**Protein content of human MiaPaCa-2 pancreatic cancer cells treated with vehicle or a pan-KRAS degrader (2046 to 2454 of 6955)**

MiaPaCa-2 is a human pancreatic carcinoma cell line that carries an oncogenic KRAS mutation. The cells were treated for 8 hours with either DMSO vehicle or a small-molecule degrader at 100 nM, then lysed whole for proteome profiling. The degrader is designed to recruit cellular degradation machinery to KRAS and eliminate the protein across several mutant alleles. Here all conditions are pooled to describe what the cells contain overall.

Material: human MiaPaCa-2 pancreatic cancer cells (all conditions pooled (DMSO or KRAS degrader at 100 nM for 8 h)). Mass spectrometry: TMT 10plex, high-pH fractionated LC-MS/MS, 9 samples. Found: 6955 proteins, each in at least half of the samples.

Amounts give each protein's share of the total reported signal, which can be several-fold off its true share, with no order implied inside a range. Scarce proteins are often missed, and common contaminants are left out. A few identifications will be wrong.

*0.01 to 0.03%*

- AACS
- AAR2
- AARSD1
- ABCC1
- ABHD12
- ABHD14B
- ACAD10
- ACBD3
- ACSS2
- ACYP1
- ADA
- AGFG1
- AKAP1
- AKAP8
- AKAP8L
- ALDH16A1
- ANKRD28
- ANP32B
- APLP2
- APOBEC3B
- APOBEC3C
- APPL1
- ARF5
- ARFGAP1
- ARFGAP2
- ARFIP1
- ARGLU1
- ARHGAP17
- ARHGEF1
- ARHGEF18
- ARHGEF7
- ARL2
- ARL3
- ARMC10
- ARMC9
- ARMT1
- ARRB1
- ASL
- ASPSCR1
- ATAD1
- ATF7IP
- ATG4B
- ATG7
- ATOX1
- ATP5PF
- ATP6V1H
- BAG3
- BAX
- BCAP29
- BCAS2
- BCKDHB
- BID
- BLTP3A
- BUB1
- C9orf78
- CAB39
- CALCOCO2
- CAMK2G
- CAMSAP2
- CAP2
- CARS2
- CCDC86
- CCDC93
- CCNT1
- CDC40
- CDCA2
- CDK7
- CDKN2AIP
- CERT1
- CETN2
- CFAP298
- CFDP1
- CGAS
- CHAF1A
- CHAMP1
- CHEK2
- CHID1
- CHMP1A
- CHMP2A
- CHTOP
- CIAO1
- CLPTM1
- COG4
- COG5
- COL1A2
- COMT
- COPE
- COPS6
- COX6B1
- CPOX
- CRELD2
- CSNK1A1/CSNK1A1L
- CSTF2
- CTDP1
- CWC27
- DAG1
- DAP3
- DAXX
- DCAF1
- DCUN1D1
- DDX39A
- DHRS4
- DHX37
- DICER1
- DIMT1
- DIP2B
- DNAAF10
- DNAJB6
- DNAJC10
- DNMBP
- DPM1
- DUS3L
- EARS2
- ECI1
- EDC3
- EED
- EFL1
- EIF2B5
- EIF4E
- EIF4E2
- ELMO2
- ELP3
- EPS8L2
- ERCC3
- ERGIC1
- ERP44
- EXOSC9
- FAH
- FAM114A1
- FAM136A
- FAM83D
- FKBP1A
- FNTA
- FXR2
- FYTTD1
- GCDH
- GGCX
- GHITM
- GID8
- GK/GK3
- GLA
- GNAI3
- GNL3L
- GNPAT
- GNPNAT1
- GNS
- GOLGA1
- GPAT3
- GPATCH4
- GPD1L
- GPHN
- GPRC5A
- GRIPAP1
- GSTT2B/GSTT2
- GTF2B
- GTF2E2
- GTF2H1
- GTPBP6
- H2AZ2/H2AZ1
- H6PD
- HAUS6
- HCCS
- HEATR5A
- HEXA
- HLTF
- HMGN3
- HSPA1L
- IFIT1
- IFT122
- IKBKB
- ILKAP
- ILVBL
- INTS11
- INTS14
- INTS6
- IPO8
- IRAK1
- IRF2BPL
- IRGQ
- IST1
- ISY1
- ITCH
- ITGAV
- ITPR2
- IWS1
- KIAA1671
- KIFBP
- KIFC1
- KLC2
- KNL1
- KPNA3
- LACTB
- LNPEP
- LOXL2
- LRCH3
- LRWD1
- LTV1
- LZIC
- MAN2B1
- MANF
- MAP2K1
- MAP4K5
- MAVS
- MBOAT7
- MDC1
- MFAP1
- MIA2
- MIEN1
- MOB1A/MOB1B
- MPST
- MRC2
- MRI1
- MRPL24
- MRPL38
- MRPL4
- MRPL58
- MRPL9
- MRPS25
- MT-CO2
- MTARC2
- MTHFD2
- MTMR1
- MTPAP
- MYPN
- NAA35
- NACA
- NCOR1
- NDE1
- NDUFAF7
- NDUFV1
- NDUFV2
- NELFCD
- NELFE
- NFKB1
- NFS1
- NHP2
- NIF3L1
- NIP7
- NMI
- NOB1
- NOL7
- NPC2
- NR3C1
- NRAS
- NRBP1
- NSA2
- NSD2
- NSUN5
- NUMB
- NUSAP1
- ORC2
- OTUB1
- OXA1L
- OXSR1
- PAIP1
- PARN
- PARP14
- PATL1
- PAXBP1
- PCID2
- PDCD5
- PDE12
- PDHX
- PDPR
- PDXDC1
- PDXK
- PHLDB2
- PHPT1
- PI4KA
- PIK3C3
- PIP4K2C
- PLK1
- PML
- PMM2
- POLR2G
- PPAT
- PPIH
- PPP1R18
- PPP4R1
- PPP6R1
- PRKCI
- PRKRA
- PRMT3
- PRPF39
- PRPSAP2
- PSPH
- PTGR3
- PUS1
- PWP1
- QSOX2
- QTRT2
- RAB34
- RAB8A
- RAD21
- RANBP3
- RASAL2
- RASSF8
- RCN2
- RDH11
- REXO2
- REXO4
- RFC4
- RHEB
- RIDA
- RIN1
- RPF2
- RPL37
- RPS25
- RPS28
- RPS6KA4
- RPS6KB1
- RPTOR
- RRAS2
- RRP9
- RTCA
- RTF2
- RTN4IP1
- S100A13
- SACS
- SAP18
- SARNP
- SCAF1
- SCAMP1
- SCAMP3
- SCCPDH
- SDF2
- SEC14L1
- SELENBP1
- SEMA3A
- SEPHS1
- SETD2
- SETD3
- SGPL1
- SH3KBP1
- SHCBP1
- SIRT1
- SKIC8
- SLC16A1
- SLC1A5
- SLC27A1
- SLC4A1AP
- SLU7
- SMAP
- SMPD4
- SNAP23
- SNX27
- SPAG7
- SPECC1
- SPECC1L
- SPG11
- SPR
- SRC
- SRGAP2/SRGAP2B
- SRI
- SRPK2
- SRSF11
- STAMBP
- STK38
- STX4
- SUMO2
- SURF4
- SUZ12
- TANC1
- TANGO6
- TARS2
- TBC1D13
- TBC1D15
- TBK1
- TCEAL4
- TGOLN2
- TIGAR
- TK1
- TKFC
- TM9SF2
- TMED4
- TMED7/TICAM2
- TMEM43
- TMF1
- TRAPPC8
- TST
- TTC27
- TTC38
- TTI1
- TTK
- TUBB4A
- TUT4
- TXNRD2
- UBE2S
- UCHL3
- UFD1
- UHRF2
- UQCRB
- USP4
- VPS13C
- VPS29
- VPS4A
- WASHC4
- WASL
- WDR11
- WDR26
- WDR48
- WIZ
- WRN
- WTAP
- XPO4
- XRN1
- YAP1
- YES1
- ZC3H7A